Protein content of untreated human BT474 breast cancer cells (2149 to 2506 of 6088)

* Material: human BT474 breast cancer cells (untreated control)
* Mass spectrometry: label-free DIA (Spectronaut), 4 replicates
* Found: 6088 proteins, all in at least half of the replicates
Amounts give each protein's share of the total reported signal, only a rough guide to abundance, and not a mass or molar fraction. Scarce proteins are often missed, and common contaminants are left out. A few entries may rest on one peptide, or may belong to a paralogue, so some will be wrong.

gene	amount (ppm)
DHCR24	59
TBC1D15	59
WRNIP1	59
UNC119B	59
UBL4A	59
VPS26B	59
RAB21	59
NMRAL1	59
EXOC4	59
SAP18	59
GCSH	59
CDC73	59
PDCD4	59
EMD	59
ABI1	59
STXBP4	58
HBS1L	58
ACSF3	58
RRP1	58
XRCC1	58
NAT10	58
GPHN	58
CPSF4	58
EFL1	58
USP24	58
HEATR6	58
TAX1BP1	58
CLIP1	58
EPN1	58
PBK	58
CSNK2A2	58
STBD1	58
CSNK1D	58
KIAA1755	58
HINT2	58
HDHD2	58
POLD1	58
GOLGA2	58
DERA	58
EPM2AIP1	58
DNAJC1	57
VIPAS39	57
TFF3	57
POFUT1	57
PRPSAP1	57
PSME3IP1	57
EML4	57
EXOSC3	57
AARSD1	57
CDK12	57
ISOC2	57
HEATR3	57
UBXN7	57
PGRMC2	57
EIPR1	57
RNF20	57
LSG1	57
GTF3C3	57
NUP62	57
THOC1	57
CIAO1	57
RB1	57
ARRDC1	56
WASL	56
L2HGDH	56
PBRM1	56
ATL3	56
TERF2IP	56
GSK3A	56
GTF2A1	56
SMAP2	56
HMGCL	56
TMED9	56
MDN1	56
NXF1	56
SYAP1	56
MRPL18	56
TIMM44	56
KIF13A	56
LAMTOR2	56
NUP85	56
STRN3	56
CHLSN	56
ATP6V1F	56
CCDC43	56
VPS53	56
IMPACT	55
CBR4	55
WASHC5	55
SMNDC1	55
UBR7	55
SELENOH	55
PUM1	55
ZFAND1	55
UQCC2	55
FAHD1	55
RABEPK	55
CNOT2	55
PDS5B	55
ERI3	55
TMEM106B	55
MCRIP1	55
MEPCE	55
C2CD5	55
PKN2	55
ADI1	55
SART1	55
PPM1H	55
LIMS1	55
GTF2F1	55
ZZEF1	55
RABEP2	55
EPN3	55
MPI	55
STX5	55
NCAPD2	55
UBE2Q1	55
DNAAF5	55
MYDGF	54
UQCC1	54
DLG1	54
GIGYF2	54
UBE2D1/UBE2D4	54
STAT2	54
LARP4B	54
MAPK14	54
UBE2E1	54
XAB2	54
CDK9	54
PSMD10	54
LNPK	54
TTC39C	54
ZNF185	54
SRSF5	54
BACC1	54
DIS3	54
SNRPB2	54
HSDL2	54
CLPX	54
CREG1	54
SMC3	54
HPS3	54
TOP1	54
STAT3	54
NOS1AP	54
TRAPPC5	54
CRBN	54
YKT6	54
RPRD1B	54
HNMT	54
ZMIZ1	53
MEMO1	53
TRMT5	53
ARL6IP1	53
VAT1	53
FUCA1	53
MON2	53
RARS2	53
NQO2	53
ATP2A3	53
CARS2	53
RNASET2	53
THOC5	53
NIPSNAP3A	53
MRPL47	53
COQ5	53
CORO1A	53
AP1S2	53
FDXR	53
MRPL13	53
EIF2B1	53
TCAF2	53
RBM27	53
NUFIP2	53
PYGL	53
RBM26	53
PDE4DIP	53
CWF19L1	53
RBM10	53
ARMC8	52
MRPL24	52
ATG4B	52
VPS16	52
MRPL1	52
LBR	52
NUP43	52
PDE6D	52
PGRMC1	52
SNX27	52
ACAA1	52
DCAF8	52
PDIA5	51
NECAP2	51
RRM2B	51
S100A14	51
PDCD11	51
YAP1	51
BBLN	51
RSRC2	51
MANF	51
TRPC4/TRPC5	51
MTAP	51
GUSB	51
RETREG3	51
CHMP5	51
GAMT	51
FN3K	51
LIG3	51
EXOSC9	51
DHX38	51
RPAP3	51
IRF3	51
MRPL38	51
PAWR	51
TTC14	51
NCBP2	51
MED10	51
DNAJC8	51
RAC3	50
BCL2L13	50
STOML2	50
RPS6KA5	50
RANBP6	50
EIF2B2	50
WDR12	50
CORO7	50
EIF2B4	50
ZMIZ2	50
MYO5B	50
RCSD1	50
MLPH	50
CBX5	50
KIF13B	50
LMCD1	50
ACBD5	50
PHF8	50
ALDH5A1	50
FIP1L1	50
CAB39	50
LETM1	50
SMARCC2	50
MRPL21	50
GEMIN5	50
DDX54	50
AKT1S1	49
CARMIL1	49
CHTF18	49
ANK2	49
IAH1	49
ALDH1A1	49
FADD	49
BLOC1S3	49
TXNDC9	49
MYADM	49
POLE4	49
RAB3GAP2	49
TGFBRAP1	49
NUP153	49
SMAP	49
ZMYM2	49
PYM1	49
CTR9	49
CROT	49
CTDP1	49
PTPN6	49
RFC3	49
VPS36	49
TOX4	49
ALAD	48
MTDH	48
PARD6B	48
PRRC2A	48
IRF2BPL	48
KCTD18	48
DAG1	48
PDK3	48
NSUN5	48
SMPD1	48
AFG2B	48
METTL3	48
S100A4	48
PC	48
KEAP1	48
POLR2G	48
IGBP1	48
RBM15	48
TP53I3	48
MRPS18A	48
NOC3L	48
HM13	48
NMD3	48
STARD3	48
OSTF1	48
RAF1	48
CMTR1	48
LSS	48
MRPL41	48
MOV10	48
SEPHS2	48
EPS8L1	48
EML2	48
DHX16	48
RUFY1	48
ATG7	48
SNRNP40	48
CFAP20	48
PPIL3	48
MRPL2	48
DCTN6	47
PRRC1	47
MSI2	47
THUMPD3	47
MED29	47
SPINT1	47
DUSP12	47
IBA57	47
NEK6	47
GRN	47
BAX	47
HEXIM1	47
PFKFB2	47
WIPI2	47
HECTD4	47
YLPM1	47
MRPS18B	47
DPF2	47
PRKAA1	47
SERF2	47
VPS52	47
MRPL37	47
ZCCHC8	47
ATP2A2	47
ASMTL	47
NCDN	47
STAM	47
DCHS2	47
GATD1	47
PNN	47
MAP2K4	47
HK2	47
FOXK1	47
PIK3AP1	47
EIF2B3	47
MRPS6	47
FAM120A	47
UBE2S	47
AGL	47
FHIP1A	47
SUPT4H1	46
CBS	46
ADO	46
DGLUCY	46
ZNF574	46
MAP7	46
USP45	46
COG4	46
BAG1	46
EVPL	46